# Cecal content metabolites of germ-free male Swiss Webster mice

Cecal contents were taken from germ-free male Swiss Webster mice kept in isolators on standard chow. These mice served as controls for a defined-community colonization experiment. Extracts were analysed by reversed-phase LC-MS in negative mode and identified against a library of authentic standards. Without microbes, the cecum holds undigested diet components and host secretions that bacteria would normally transform.

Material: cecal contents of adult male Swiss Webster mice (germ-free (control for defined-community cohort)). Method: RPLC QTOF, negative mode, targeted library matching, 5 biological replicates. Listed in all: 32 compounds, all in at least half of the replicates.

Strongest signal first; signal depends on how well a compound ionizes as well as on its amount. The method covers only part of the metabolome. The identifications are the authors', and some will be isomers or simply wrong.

- Linoleic acid
- Palmitic acid
- Gluconic acid
- Taurocholic acid
- Methyl beta-galactoside
- Arabinose
- Proline
- Galactitol or Mannitol
- Phenylalanine
- Citric acid or Isocitric acid
- Allo-isoleucine or Isoleucine
- Allothreonine or Homoserine
- Aspartic acid
- Lactic acid
- Glucuronic acid
- Lactose
- 3-Ureidopropionic acid or Asparagine or Glycyl-glycine
- Hydroxyglutaric acid or Citramalic acid
- 1,6-Anhydroglucose
- Pyroglutamic acid
- Galactaric acid or Saccharic acid
- Serine
- 4-Aminobutyric acid
- Tauroursodeoxycholic acid
- Taurochenodeoxycholic acid
- Glyceric acid
- Methylmaleic acid or Itaconic acid
- 6-Hydroxynicotinic acid
- Isethionic acid
- Ferulic acid
- 4-Methylvaleric acid
- Syringic acid

Taurine-conjugated bile acids (taurocholic, tauroursodeoxycholic and taurochenodeoxycholic acid) are detected, as expected when no bacteria are present to deconjugate them. A few dozen library compounds were identified in this material.